# UDP-glucuronosyltransferase (C10H11.6a), Caenorhabditis elegans

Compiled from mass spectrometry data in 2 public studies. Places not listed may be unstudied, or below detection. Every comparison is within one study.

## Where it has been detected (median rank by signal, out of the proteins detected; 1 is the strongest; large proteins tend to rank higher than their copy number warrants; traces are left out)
L4 larva: no. 670 of 6000 (1 study)
whole body: no. 2400 of 5800 (2 studies, 1100 to 3600)

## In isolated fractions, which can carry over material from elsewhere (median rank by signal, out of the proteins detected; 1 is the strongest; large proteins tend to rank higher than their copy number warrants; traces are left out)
L4 larva, mitochondria: no. 200 of 5900 (1 study)